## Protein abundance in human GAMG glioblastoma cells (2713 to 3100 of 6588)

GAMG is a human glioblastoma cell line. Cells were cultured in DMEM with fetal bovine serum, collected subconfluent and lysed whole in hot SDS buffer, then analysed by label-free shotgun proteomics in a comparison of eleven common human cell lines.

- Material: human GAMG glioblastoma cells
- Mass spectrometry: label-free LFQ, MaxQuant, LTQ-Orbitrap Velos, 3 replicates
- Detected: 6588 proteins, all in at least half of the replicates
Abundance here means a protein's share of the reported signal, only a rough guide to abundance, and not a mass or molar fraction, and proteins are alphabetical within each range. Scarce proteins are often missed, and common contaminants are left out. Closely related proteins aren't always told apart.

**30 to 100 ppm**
{"symbol": "AATF", "description": "Protein AATF"}
{"symbol": "ABCC4", "description": "ATP-binding cassette sub-family C member 4"}
{"symbol": "ACBD5", "description": "Acyl-CoA-binding domain-containing protein 5"}
{"symbol": "ACIN1", "description": "Apoptotic chromatin condensation inducer in the nucleus"}
{"symbol": "ACOT13", "description": "Acyl-coenzyme A thioesterase 13"}
{"symbol": "ACP1", "description": "Low molecular weight phosphotyrosine protein phosphatase"}
{"symbol": "AGFG1", "description": "Arf-GAP domain and FG repeat-containing protein 1"}
{"symbol": "AGO2", "description": "Protein argonaute-2"}
{"symbol": "AKAP17A", "description": "A-kinase anchor protein 17A"}
{"symbol": "ALAD", "description": "Delta-aminolevulinic acid dehydratase"}
{"symbol": "ALDH16A1", "description": "Aldehyde dehydrogenase family 16 member A1"}
{"symbol": "ALKBH5", "description": "RNA demethylase ALKBH5"}
{"symbol": "ANKRD13A", "description": "Ankyrin repeat domain-containing protein 13A"}
{"symbol": "APLP2", "description": "Amyloid beta precursor like protein 2"}
{"symbol": "APPL2", "description": "DCC-interacting protein 13-beta"}
{"symbol": "ARHGAP5", "description": "Rho GTPase-activating protein 5"}
{"symbol": "ARHGEF17", "description": "Rho guanine nucleotide exchange factor 17"}
{"symbol": "ARL3", "description": "ADP-ribosylation factor-like protein 3"}
{"symbol": "ARPC5L", "description": "Actin-related protein 2/3 complex subunit 5-like protein"}
{"symbol": "ASAP2", "description": "Arf-GAP with SH3 domain, ANK repeat and PH domain-containing protein 2"}
{"symbol": "ATG5", "description": "Autophagy protein 5"}
{"symbol": "ATG9A", "description": "Autophagy-related protein 9A"}
{"symbol": "ATM", "description": "Serine-protein kinase ATM"}
{"symbol": "ATP13A1", "description": "Endoplasmic reticulum transmembrane helix translocase"}
{"symbol": "ATP13A3", "description": "Polyamine-transporting ATPase 13A3"}
{"symbol": "ATP2B1", "description": "Plasma membrane calcium-transporting ATPase 1"}
{"symbol": "ATP2C1", "description": "Calcium-transporting ATPase type 2C member 1"}
{"symbol": "ATP5F1D", "description": "ATP synthase F(1) complex subunit delta, mitochondrial"}
{"symbol": "ATP6AP1", "description": "V-type proton ATPase subunit S1"}
{"symbol": "ATP6V1D", "description": "V-type proton ATPase subunit D"}
{"symbol": "ATP8B1", "description": "Phospholipid-transporting ATPase IC"}
{"symbol": "ATXN2", "description": "Ataxin-2"}
{"symbol": "B4DN80", "description": "Peptidyl-prolyl cis-trans isomerase"}
{"symbol": "BAG5", "description": "BAG family molecular chaperone regulator 5"}
{"symbol": "BCCIP", "description": "BRCA2 and CDKN1A-interacting protein"}
{"symbol": "BCL2L1", "description": "Bcl-2-like protein 1"}
{"symbol": "BECN1", "description": "Beclin-1"}
{"symbol": "BIRC2", "description": "Baculoviral IAP repeat-containing protein 2"}
{"symbol": "BLOC1S1", "description": "Biogenesis of lysosome-related organelles complex 1 subunit 1"}
{"symbol": "BPHL", "description": "Serine hydrolase BPHL"}
{"symbol": "BRD4", "description": "Bromodomain-containing protein 4"}
{"symbol": "BRK1", "description": "Protein BRICK1"}
{"symbol": "BTAF1", "description": "TATA-binding protein-associated factor 172"}
{"symbol": "C17orf75", "description": "Protein Njmu-R1"}
{"symbol": "CANT1", "description": "Soluble calcium-activated nucleotidase 1"}
{"symbol": "CCDC93", "description": "Coiled-coil domain-containing protein 93"}
{"symbol": "CCNH", "description": "Cyclin-H"}
{"symbol": "CCNK", "description": "Cyclin-K"}
{"symbol": "CD55", "description": "Complement decay-accelerating factor"}
{"symbol": "CD99", "description": "CD99 antigen"}
{"symbol": "CDC40", "description": "Pre-mRNA-processing factor 17"}
{"symbol": "CDC73", "description": "Parafibromin"}
{"symbol": "CDK2", "description": "Cyclin-dependent kinase 2"}
{"symbol": "CEP250", "description": "Centrosome-associated protein CEP250"}
{"symbol": "CFAP20", "description": "Cilia- and flagella-associated protein 20"}
{"symbol": "CHD2", "description": "Chromodomain-helicase-DNA-binding protein 2"}
{"symbol": "CHMP2A", "description": "Charged multivesicular body protein 2a"}
{"symbol": "CHMP3", "description": "Charged multivesicular body protein 3"}
{"symbol": "CISD2", "description": "CDGSH iron-sulfur domain-containing protein 2"}
{"symbol": "CKMT1A", "description": "Creatine kinase U-type, mitochondrial"}
{"symbol": "CKS2", "description": "Cyclin-dependent kinases regulatory subunit 2"}
{"symbol": "CLASP2", "description": "CLIP-associating protein 2"}
{"symbol": "CLPTM1", "description": "Putative lipid scramblase CLPTM1"}
{"symbol": "CLTCL1", "description": "Clathrin heavy chain 2"}
{"symbol": "CNOT2", "description": "CCR4-NOT transcription complex subunit 2"}
{"symbol": "CNPY4", "description": "Protein canopy homolog 4"}
{"symbol": "CNRIP1", "description": "CB1 cannabinoid receptor-interacting protein 1"}
{"symbol": "COA3", "description": "Cytochrome c oxidase assembly factor 3 homolog, mitochondrial"}
{"symbol": "COA7", "description": "Cytochrome c oxidase assembly factor 7"}
{"symbol": "COG2", "description": "Conserved oligomeric Golgi complex subunit 2"}
{"symbol": "COG3", "description": "Conserved oligomeric Golgi complex subunit 3"}
{"symbol": "COMMD2", "description": "COMM domain-containing protein 2"}
{"symbol": "COMMD3", "description": "COMM domain-containing protein 3"}
{"symbol": "COMMD8", "description": "COMM domain-containing protein 8"}
{"symbol": "COPG2", "description": "Coatomer subunit gamma-2"}
{"symbol": "COX7C", "description": "Cytochrome c oxidase subunit 7C, mitochondrial"}
{"symbol": "CPNE2", "description": "Copine-2"}
{"symbol": "CSNK1D", "description": "Casein kinase I isoform delta"}
{"symbol": "CTBP2", "description": "C-terminal-binding protein 2"}
{"symbol": "CTSS", "description": "Cathepsin S"}
{"symbol": "CXorf38", "description": "Uncharacterized protein CXorf38"}
{"symbol": "DCAF8", "description": "DDB1- and CUL4-associated factor 8"}
{"symbol": "DCK", "description": "Deoxycytidine kinase"}
{"symbol": "DCPS", "description": "m7GpppX diphosphatase"}
{"symbol": "DCTPP1", "description": "dCTP pyrophosphatase 1"}
{"symbol": "DDX20", "description": "Probable ATP-dependent RNA helicase DDX20"}
{"symbol": "DDX27", "description": "Probable ATP-dependent RNA helicase DDX27"}
{"symbol": "DDX50", "description": "ATP-dependent RNA helicase DDX50"}
{"symbol": "DDX56", "description": "Probable ATP-dependent RNA helicase DDX56"}
{"symbol": "DGKA", "description": "Diacylglycerol kinase alpha"}
{"symbol": "DHX57", "description": "Putative ATP-dependent RNA helicase DHX57"}
{"symbol": "DLST", "description": "Dihydrolipoyllysine-residue succinyltransferase component of 2-oxoglutarate dehydrogenase complex, mitochondrial"}
{"symbol": "DMD", "description": "Dystrophin"}
{"symbol": "DNAJB4", "description": "DnaJ homolog subfamily B member 4"}
{"symbol": "DNTTIP2", "description": "Deoxynucleotidyltransferase terminal-interacting protein 2"}
{"symbol": "DOCK1", "description": "Dedicator of cytokinesis protein 1"}
{"symbol": "DOCK6", "description": "Dedicator of cytokinesis protein 6"}
{"symbol": "DPF2", "description": "Zinc finger protein ubi-d4"}
{"symbol": "DPH5", "description": "Diphthine methyl ester synthase"}
{"symbol": "DPYSL5", "description": "Dihydropyrimidinase-related protein 5"}
{"symbol": "DUSP12", "description": "Dual specificity protein phosphatase 12"}
{"symbol": "EARS2", "description": "Nondiscriminating glutamyl-tRNA synthetase EARS2, mitochondrial"}
{"symbol": "EEFSEC", "description": "Selenocysteine-specific elongation factor"}
{"symbol": "EIF4E", "description": "Eukaryotic translation initiation factor 4E"}
{"symbol": "ELAC2", "description": "Zinc phosphodiesterase ELAC protein 2"}
{"symbol": "EMC2", "description": "ER membrane protein complex subunit 2"}
{"symbol": "ENDOD1", "description": "Endonuclease domain-containing 1 protein"}
{"symbol": "ERCC3", "description": "General transcription and DNA repair factor IIH helicase/translocase subunit XPB"}
{"symbol": "ESF1", "description": "ESF1 homolog"}
{"symbol": "ETFDH", "description": "Electron transfer flavoprotein-ubiquinone oxidoreductase, mitochondrial"}
{"symbol": "EXOC5", "description": "Exocyst complex component 5"}
{"symbol": "EXOC6B", "description": "Exocyst complex component 6B"}
{"symbol": "EXOC8", "description": "Exocyst complex component 8"}
{"symbol": "EXOSC8", "description": "Exosome complex component RRP43"}
{"symbol": "EXOSC9", "description": "Exosome complex component RRP45"}
{"symbol": "FAM98B", "description": "Protein FAM98B"}
{"symbol": "FBXL20", "description": "F-box/LRR-repeat protein 20"}
{"symbol": "FBXO2", "description": "F-box only protein 2"}
{"symbol": "FCHO2", "description": "F-BAR domain only protein 2"}
{"symbol": "FDXR", "description": "NADPH:adrenodoxin oxidoreductase, mitochondrial"}
{"symbol": "FHIP2A", "description": "FHF complex subunit HOOK interacting protein 2A"}
{"symbol": "FNDC3A", "description": "Fibronectin type-III domain-containing protein 3A"}
{"symbol": "FNDC3B", "description": "Fibronectin type III domain-containing protein 3B"}
{"symbol": "FOCAD", "description": "Focadhesin"}
{"symbol": "FOXK1", "description": "Forkhead box protein K1"}
{"symbol": "FUT8", "description": "Alpha-(1,6)-fucosyltransferase"}
{"symbol": "GABARAP", "description": "Gamma-aminobutyric acid receptor-associated protein"}
{"symbol": "GABPA", "description": "GA-binding protein alpha chain"}
{"symbol": "GDPGP1", "description": "GDP-D-glucose phosphorylase 1"}
{"symbol": "GFUS", "description": "GDP-L-fucose synthase"}
{"symbol": "GGA1", "description": "ADP-ribosylation factor-binding protein GGA1"}
{"symbol": "GLT8D1", "description": "Glycosyltransferase 8 domain-containing protein 1"}
{"symbol": "GLTP", "description": "Glycolipid transfer protein"}
{"symbol": "GLYR1", "description": "Cytokine-like nuclear factor N-PAC"}
{"symbol": "GOLIM4", "description": "Golgi integral membrane protein 4"}
{"symbol": "GOLPH3L", "description": "Golgi phosphoprotein 3-like"}
{"symbol": "GPAT4", "description": "Glycerol-3-phosphate acyltransferase 4"}
{"symbol": "GPKOW", "description": "G-patch domain and KOW motifs-containing protein"}
{"symbol": "GRSF1", "description": "G-rich sequence factor 1"}
{"symbol": "GRWD1", "description": "Glutamate-rich WD repeat-containing protein 1"}
{"symbol": "GSDMD", "description": "Gasdermin-D"}
{"symbol": "GTF2F1", "description": "General transcription factor IIF subunit 1"}
{"symbol": "GTF3C3", "description": "General transcription factor 3C polypeptide 3"}
{"symbol": "GUSB", "description": "Beta-glucuronidase"}
{"symbol": "HACD2", "description": "Very-long-chain (3R)-3-hydroxyacyl-CoA dehydratase 2"}
{"symbol": "HDDC2", "description": "5'-deoxynucleotidase HDDC2"}
{"symbol": "HDGFL3", "description": "Hepatoma-derived growth factor-related protein 3"}
{"symbol": "HDHD5", "description": "Haloacid dehalogenase-like hydrolase domain-containing 5"}
{"symbol": "HEBP2", "description": "Heme-binding protein 2"}
{"symbol": "HEXIM1", "description": "Protein HEXIM1"}
{"symbol": "HLA-B", "description": "HLA class I histocompatibility antigen, B alpha chain"}
{"symbol": "HSD17B11", "description": "Estradiol 17-beta-dehydrogenase 11"}
{"symbol": "HSD17B7", "description": "3-keto-steroid reductase/17-beta-hydroxysteroid dehydrogenase 7"}
{"symbol": "HSPA4L", "description": "Heat shock 70 kDa protein 4L"}
{"symbol": "IAH1", "description": "Isoamyl acetate-hydrolyzing esterase 1 homolog"}
{"symbol": "IKBKG", "description": "NF-kappa-B essential modulator"}
{"symbol": "ILVBL", "description": "2-hydroxyacyl-CoA lyase 2"}
{"symbol": "INPPL1", "description": "Phosphatidylinositol 3,4,5-trisphosphate 5-phosphatase 2"}
{"symbol": "IPO8", "description": "Importin-8"}
{"symbol": "IQGAP2", "description": "Ras GTPase-activating-like protein IQGAP2"}
{"symbol": "IST1", "description": "IST1 homolog"}
{"symbol": "ITPRID2", "description": "Protein ITPRID2"}
{"symbol": "JPT2", "description": "Jupiter microtubule associated homolog 2"}
{"symbol": "KDM3B", "description": "Lysine-specific demethylase 3B"}
{"symbol": "KDM5C", "description": "Lysine-specific demethylase 5C"}
{"symbol": "KIAA1217", "description": "Sickle tail protein homolog"}
{"symbol": "KIF1B", "description": "Kinesin-like protein KIF1B"}
{"symbol": "KIF23", "description": "Kinesin-like protein KIF23"}
{"symbol": "KIF2A", "description": "Kinesin-like protein KIF2A"}
{"symbol": "KIF3B", "description": "Kinesin-like protein KIF3B"}
{"symbol": "KLC4", "description": "Kinesin light chain 4"}
{"symbol": "L2HGDH", "description": "L-2-hydroxyglutarate dehydrogenase, mitochondrial"}
{"symbol": "LAMTOR3", "description": "Ragulator complex protein LAMTOR3"}
{"symbol": "LBR", "description": "Delta(14)-sterol reductase LBR"}
{"symbol": "LEMD3", "description": "Inner nuclear membrane protein Man1"}
{"symbol": "LIG4", "description": "DNA ligase 4"}
{"symbol": "LIMCH1", "description": "LIM and calponin homology domains-containing protein 1"}
{"symbol": "LLGL1", "description": "Lethal(2) giant larvae protein homolog 1"}
{"symbol": "LRWD1", "description": "Leucine-rich repeat and WD repeat-containing protein 1"}
{"symbol": "MACROD1", "description": "ADP-ribose glycohydrolase MACROD1"}
{"symbol": "MAGT1", "description": "Dolichyl-diphosphooligosaccharide--protein glycosyltransferase subunit MAGT1"}
{"symbol": "MAN2B1", "description": "Lysosomal alpha-mannosidase"}
{"symbol": "MAP4K4", "description": "Mitogen-activated protein kinase kinase kinase kinase 4"}
{"symbol": "MAPK8", "description": "Mitogen-activated protein kinase 8"}
{"symbol": "MCMBP", "description": "Mini-chromosome maintenance complex-binding protein"}
{"symbol": "MECP2", "description": "Methyl-CpG-binding protein 2"}
{"symbol": "MEPCE", "description": "7SK snRNA methylphosphate capping enzyme"}
{"symbol": "METTL3", "description": "N(6)-adenosine-methyltransferase catalytic subunit METTL3"}
{"symbol": "MFN1", "description": "Mitofusin-1"}
{"symbol": "MFN2", "description": "Mitofusin-2"}
{"symbol": "MFSD10", "description": "Major facilitator superfamily domain-containing protein 10"}
{"symbol": "MICALL1", "description": "MICAL-like protein 1"}
{"symbol": "MLH1", "description": "DNA mismatch repair protein Mlh1"}
{"symbol": "MLPH", "description": "Melanophilin"}
{"symbol": "MOCS2", "description": "Molybdopterin synthase catalytic subunit"}
{"symbol": "MRPL22", "description": "Large ribosomal subunit protein uL22m"}
{"symbol": "MRPL9", "description": "Large ribosomal subunit protein bL9m"}
{"symbol": "MRPS10", "description": "Small ribosomal subunit protein uS10m"}
{"symbol": "MSRA", "description": "Mitochondrial peptide methionine sulfoxide reductase"}
{"symbol": "MTHFD1L", "description": "Monofunctional C1-tetrahydrofolate synthase, mitochondrial"}
{"symbol": "MTHFD2", "description": "Bifunctional methylenetetrahydrofolate dehydrogenase/cyclohydrolase, mitochondrial"}
{"symbol": "MTMR12", "description": "Myotubularin-related protein 12"}
{"symbol": "MTMR6", "description": "Phosphatidylinositol-3,5-bisphosphate 3-phosphatase MTMR6"}
{"symbol": "MX1", "description": "Interferon-induced GTP-binding protein Mx1"}
{"symbol": "MXRA7", "description": "Matrix-remodeling-associated protein 7"}
{"symbol": "NAA16", "description": "N-alpha-acetyltransferase 16, NatA auxiliary subunit"}
{"symbol": "NAA50", "description": "N-alpha-acetyltransferase 50"}
{"symbol": "NARS2", "description": "Asparaginyl-tRNA synthetase"}
{"symbol": "NCAPH", "description": "Condensin complex subunit 2"}
{"symbol": "NDC1", "description": "Nucleoporin NDC1"}
{"symbol": "NDUFA12", "description": "NADH dehydrogenase [ubiquinone] 1 alpha subcomplex subunit 12"}
{"symbol": "NDUFA6", "description": "NADH dehydrogenase [ubiquinone] 1 alpha subcomplex subunit 6"}
{"symbol": "NDUFAF1", "description": "Complex I intermediate-associated protein 30, mitochondrial"}
{"symbol": "NDUFAF4", "description": "NADH dehydrogenase [ubiquinone] 1 alpha subcomplex assembly factor 4"}
{"symbol": "NDUFB7", "description": "NADH dehydrogenase [ubiquinone] 1 beta subcomplex subunit 7"}
{"symbol": "NDUFB9", "description": "NADH dehydrogenase [ubiquinone] 1 beta subcomplex subunit 9"}
{"symbol": "NDUFS6", "description": "NADH dehydrogenase [ubiquinone] iron-sulfur protein 6, mitochondrial"}
{"symbol": "NECAP2", "description": "Adaptin ear-binding coat-associated protein 2"}
{"symbol": "NECTIN2", "description": "Nectin-2"}
{"symbol": "NEMF", "description": "Ribosome quality control complex subunit NEMF"}
{"symbol": "NENF", "description": "Neudesin"}
{"symbol": "NF1", "description": "Neurofibromin"}
{"symbol": "NFU1", "description": "NFU1 iron-sulfur cluster scaffold homolog, mitochondrial"}
{"symbol": "NIPBL", "description": "Nipped-B-like protein"}
{"symbol": "NIT1", "description": "Deaminated glutathione amidase"}
{"symbol": "NOC2L", "description": "Nucleolar complex protein 2 homolog"}
{"symbol": "NOP9", "description": "Nucleolar protein 9"}
{"symbol": "NRP1", "description": "Neuropilin-1"}
{"symbol": "NT5C", "description": "5'(3')-deoxyribonucleotidase, cytosolic type"}
{"symbol": "NT5C3A", "description": "Cytosolic 5'-nucleotidase 3A"}
{"symbol": "NUBP1", "description": "Cytosolic Fe-S cluster assembly factor NUBP1"}
{"symbol": "NUDT18", "description": "8-oxo-dGDP phosphatase NUDT18"}
{"symbol": "NXF1", "description": "Nuclear RNA export factor 1"}
{"symbol": "OMA1", "description": "Metalloendopeptidase OMA1, mitochondrial"}
{"symbol": "OSMR", "description": "Oncostatin-M-specific receptor subunit beta"}
{"symbol": "P2RX4", "description": "P2X purinoceptor 4"}
{"symbol": "PAF1", "description": "RNA polymerase II-associated factor 1 homolog"}
{"symbol": "PAK1IP1", "description": "p21-activated protein kinase-interacting protein 1"}
{"symbol": "PALS1", "description": "Protein PALS1"}
{"symbol": "PCIF1", "description": "mRNA (2'-O-methyladenosine-N(6)-)-methyltransferase"}
{"symbol": "PDCD10", "description": "Programmed cell death protein 10"}
{"symbol": "PDE6D", "description": "Retinal rod rhodopsin-sensitive cGMP 3',5'-cyclic phosphodiesterase subunit delta"}
{"symbol": "PHKB", "description": "Phosphorylase b kinase regulatory subunit beta"}
{"symbol": "PKN1", "description": "Serine/threonine-protein kinase N1"}
{"symbol": "PLA2G15", "description": "Lysosomal phospholipase A and acyltransferase"}
{"symbol": "PLD6", "description": "Mitochondrial cardiolipin hydrolase"}
{"symbol": "PLEKHA5", "description": "Pleckstrin homology domain-containing family A member 5"}
{"symbol": "PLPBP", "description": "Pyridoxal phosphate homeostasis protein"}
{"symbol": "PMM1", "description": "Phosphomannomutase 1"}
{"symbol": "PNKD", "description": "Probable thioesterase PNKD"}
{"symbol": "POLD1", "description": "DNA polymerase delta catalytic subunit"}
{"symbol": "POLE", "description": "DNA polymerase epsilon catalytic subunit A"}
{"symbol": "POLR1B", "description": "DNA-directed RNA polymerase I subunit RPA2"}
{"symbol": "POLR2H", "description": "DNA-directed RNA polymerases I, II, and III subunit RPABC3"}
{"symbol": "PPIL1", "description": "Peptidyl-prolyl cis-trans isomerase-like 1"}
{"symbol": "PPIP5K2", "description": "Inositol hexakisphosphate and diphosphoinositol-pentakisphosphate kinase 2"}
{"symbol": "PPM1A", "description": "Protein phosphatase 1A"}
{"symbol": "PPP2R1B", "description": "Serine/threonine-protein phosphatase 2A 65 kDa regulatory subunit A beta isoform"}
{"symbol": "PRKAG2", "description": "5'-AMP-activated protein kinase subunit gamma-2"}
{"symbol": "PRKD1", "description": "Serine/threonine-protein kinase D1"}
{"symbol": "PRPSAP1", "description": "Phosphoribosyl pyrophosphate synthase-associated protein 1"}
{"symbol": "PSMB6", "description": "Proteasome subunit beta type-6"}
{"symbol": "PSMF1", "description": "Proteasome inhibitor PI31 subunit"}
{"symbol": "PTBP2", "description": "Polypyrimidine tract-binding protein 2"}
{"symbol": "PTGR2", "description": "Prostaglandin reductase 2"}
{"symbol": "PTPN12", "description": "Tyrosine-protein phosphatase non-receptor type 12"}
{"symbol": "PTPRA", "description": "Receptor-type tyrosine-protein phosphatase alpha"}
{"symbol": "PYCR1", "description": "Pyrroline-5-carboxylate reductase 1, mitochondrial"}
{"symbol": "RAB13", "description": "Ras-related protein Rab-13"}
{"symbol": "RAB3GAP2", "description": "Rab3 GTPase-activating protein non-catalytic subunit"}
{"symbol": "RABEP1", "description": "Rab GTPase-binding effector protein 1"}
{"symbol": "RABGEF1", "description": "Rab5 GDP/GTP exchange factor"}
{"symbol": "RABGGTA", "description": "Geranylgeranyl transferase type-2 subunit alpha"}
{"symbol": "RABL6", "description": "Rab-like protein 6"}
{"symbol": "RAP1GDS1", "description": "Rap1 GTPase-GDP dissociation stimulator 1"}
{"symbol": "RAPH1", "description": "Ras-associated and pleckstrin homology domains-containing protein 1"}
{"symbol": "RASA3", "description": "Ras GTPase-activating protein 3"}
{"symbol": "RASAL2", "description": "Ras GTPase-activating protein nGAP"}
{"symbol": "RB1", "description": "Retinoblastoma-associated protein"}
{"symbol": "RBM27", "description": "RNA-binding protein 27"}
{"symbol": "RCOR1", "description": "REST corepressor 1"}
{"symbol": "REEP3", "description": "Receptor expression-enhancing protein 3"}
{"symbol": "REEP5", "description": "Receptor expression-enhancing protein 5"}
{"symbol": "RFC1", "description": "Replication factor C subunit 1"}
{"symbol": "RFC2", "description": "Replication factor C subunit 2"}
{"symbol": "RGS10", "description": "Regulator of G-protein signaling 10"}
{"symbol": "RIGI", "description": "Antiviral innate immune response receptor RIG-I"}
{"symbol": "RING1", "description": "E3 ubiquitin-protein ligase RING1"}
{"symbol": "RIOX2", "description": "Ribosomal oxygenase 2"}
{"symbol": "RNF40", "description": "E3 ubiquitin-protein ligase BRE1B"}
{"symbol": "ROCK1", "description": "Rho-associated protein kinase 1"}
{"symbol": "RPA2", "description": "Replication protein A 32 kDa subunit"}
{"symbol": "RPL35", "description": "Large ribosomal subunit protein uL29"}
{"symbol": "RPP40", "description": "Ribonuclease P protein subunit p40"}
{"symbol": "RRP1B", "description": "Ribosomal RNA processing protein 1 homolog B"}
{"symbol": "RRS1", "description": "Ribosome biogenesis regulatory protein homolog"}
{"symbol": "SAR1B", "description": "Small COPII coat GTPase SAR1B"}
{"symbol": "SARM1", "description": "NAD(+) hydrolase SARM1"}
{"symbol": "SCCPDH", "description": "Saccharopine dehydrogenase-like oxidoreductase"}
{"symbol": "SEC11A", "description": "Signal peptidase complex catalytic subunit SEC11A"}
{"symbol": "SEC24C", "description": "Protein transport protein Sec24C"}
{"symbol": "SEC61G", "description": "Protein transport protein Sec61 subunit gamma"}
{"symbol": "SERINC3", "description": "Serine incorporator 3"}
{"symbol": "SLC12A9", "description": "Solute carrier family 12 member 9"}
{"symbol": "SLC30A7", "description": "Zinc transporter 7"}
{"symbol": "SLC30A9", "description": "Proton-coupled zinc antiporter SLC30A9, mitochondrial"}
{"symbol": "SLC39A14", "description": "Metal cation symporter ZIP14"}
{"symbol": "SMARCD1", "description": "SWI/SNF-related matrix-associated actin-dependent regulator of chromatin subfamily D member 1"}
{"symbol": "SMG1", "description": "Serine/threonine-protein kinase SMG1"}
{"symbol": "SMPD1", "description": "Sphingomyelin phosphodiesterase"}
{"symbol": "SNTB2", "description": "Beta-2-syntrophin"}
{"symbol": "SNX18", "description": "Sorting nexin-18"}
{"symbol": "SPANXB1", "description": "Sperm protein associated with the nucleus on the X chromosome B1"}
{"symbol": "SPATS2L", "description": "SPATS2-like protein"}
{"symbol": "SPC24", "description": "Kinetochore protein Spc24"}
{"symbol": "SPCS3", "description": "Signal peptidase complex subunit 3"}
{"symbol": "SPECC1L", "description": "Cytospin-A"}
{"symbol": "SPNS1", "description": "Protein spinster homolog 1"}
{"symbol": "SRC", "description": "Proto-oncogene tyrosine-protein kinase Src"}
{"symbol": "SRRM1", "description": "Serine/arginine repetitive matrix protein 1"}
{"symbol": "SRSF3", "description": "Serine/arginine-rich splicing factor 3"}
{"symbol": "SRSF4", "description": "Serine/arginine-rich splicing factor 4"}
{"symbol": "STAMBP", "description": "STAM-binding protein"}
{"symbol": "STBD1", "description": "Starch-binding domain-containing protein 1"}
{"symbol": "STK24", "description": "Serine/threonine-protein kinase 24"}
{"symbol": "STK38L", "description": "Serine/threonine-protein kinase 38-like"}
{"symbol": "STRBP", "description": "Spermatid perinuclear RNA-binding protein"}
{"symbol": "STX4", "description": "Syntaxin-4"}
{"symbol": "SUPT5H", "description": "Transcription elongation factor SPT5"}
{"symbol": "SYNE1", "description": "Nesprin-1"}
{"symbol": "TAB1", "description": "TGF-beta-activated kinase 1 and MAP3K7-binding protein 1"}
{"symbol": "TACC3", "description": "Transforming acidic coiled-coil-containing protein 3"}
{"symbol": "TAF7", "description": "Transcription initiation factor TFIID subunit 7"}
{"symbol": "TAOK3", "description": "Serine/threonine-protein kinase TAO3"}
{"symbol": "TBC1D10A", "description": "TBC1 domain family member 10A"}
{"symbol": "TBCEL", "description": "Tubulin-specific chaperone cofactor E-like protein"}
{"symbol": "TCAF1", "description": "TRPM8 channel-associated factor 1"}
{"symbol": "TCEA1", "description": "Transcription elongation factor A protein 1"}
{"symbol": "TGFB1I1", "description": "Transforming growth factor beta-1-induced transcript 1 protein"}
{"symbol": "THG1L", "description": "Probable tRNA(His) guanylyltransferase"}
{"symbol": "TIMM23B/TIMM23", "description": "Mitochondrial import inner membrane translocase subunit Tim23B"}
{"symbol": "TLN2", "description": "Talin-2"}
{"symbol": "TM9SF2", "description": "Transmembrane 9 superfamily member 2"}
{"symbol": "TMED4", "description": "Transmembrane emp24 domain-containing protein 4"}
{"symbol": "TMEM70", "description": "Transmembrane protein 70, mitochondrial"}
{"symbol": "TMLHE", "description": "Trimethyllysine dioxygenase, mitochondrial"}
{"symbol": "TMX4", "description": "Thioredoxin-related transmembrane protein 4"}
{"symbol": "TNPO2", "description": "Transportin-2"}
{"symbol": "TOM1L1", "description": "TOM1-like protein 1"}
{"symbol": "TOR3A", "description": "Torsin-3A"}
{"symbol": "TPRKB", "description": "EKC/KEOPS complex subunit TPRKB"}
{"symbol": "TRADD", "description": "Tumor necrosis factor receptor type 1-associated DEATH domain protein"}
{"symbol": "TRAPPC4", "description": "Trafficking protein particle complex subunit 4"}
{"symbol": "TRIM32", "description": "E3 ubiquitin-protein ligase TRIM32"}
{"symbol": "TRIM33", "description": "E3 ubiquitin-protein ligase TRIM33"}
{"symbol": "TRIM56", "description": "E3 ubiquitin-protein ligase TRIM56"}
{"symbol": "TRIP11", "description": "Thyroid receptor-interacting protein 11"}
{"symbol": "TSC2", "description": "Tuberin"}
{"symbol": "TTC19", "description": "Tetratricopeptide repeat protein 19, mitochondrial"}
{"symbol": "TTF2", "description": "Transcription termination factor 2"}
{"symbol": "TVP23C", "description": "Golgi apparatus membrane protein TVP23 homolog C"}
{"symbol": "TXNDC17", "description": "Thioredoxin domain-containing protein 17"}
{"symbol": "TXNDC9", "description": "Thioredoxin domain-containing protein 9"}
{"symbol": "UBA5", "description": "Ubiquitin-like modifier-activating enzyme 5"}
{"symbol": "UBASH3B", "description": "Ubiquitin-associated and SH3 domain-containing protein B"}
{"symbol": "UBE2E3", "description": "Ubiquitin-conjugating enzyme E2 E3"}
{"symbol": "UBR1", "description": "E3 ubiquitin-protein ligase UBR1"}
{"symbol": "UPF3B", "description": "Regulator of nonsense transcripts 3B"}
{"symbol": "USP8", "description": "Ubiquitin carboxyl-terminal hydrolase 8"}
{"symbol": "UTP4", "description": "U3 small nucleolar RNA-associated protein 4 homolog"}
{"symbol": "VASP", "description": "Vasodilator-stimulated phosphoprotein"}
{"symbol": "VCPIP1", "description": "Deubiquitinating protein VCPIP1"}
{"symbol": "VIRMA", "description": "Protein virilizer homolog"}
{"symbol": "VPS11", "description": "Vacuolar protein sorting-associated protein 11 homolog"}
{"symbol": "VPS25", "description": "Vacuolar protein-sorting-associated protein 25"}
{"symbol": "WARS2", "description": "Tryptophan--tRNA ligase, mitochondrial"}
{"symbol": "WDR18", "description": "WD repeat-containing protein 18"}
{"symbol": "WDR26", "description": "WD repeat-containing protein 26"}
{"symbol": "WDR48", "description": "WD repeat-containing protein 48"}
{"symbol": "WDR75", "description": "WD repeat-containing protein 75"}
{"symbol": "WLS", "description": "Protein wntless homolog"}
{"symbol": "YME1L1", "description": "ATP-dependent zinc metalloprotease YME1L1"}
{"symbol": "YTHDF3", "description": "YTH domain-containing family protein 3"}
{"symbol": "ZC3H15", "description": "Zinc finger CCCH domain-containing protein 15"}
{"symbol": "ZC3H18", "description": "Zinc finger CCCH domain-containing protein 18"}
{"symbol": "ZFR", "description": "Zinc finger RNA-binding protein"}
{"symbol": "ZNF148", "description": "Zinc finger protein 148"}
{"symbol": "ZNFX1", "description": "NFX1-type zinc finger-containing protein 1"}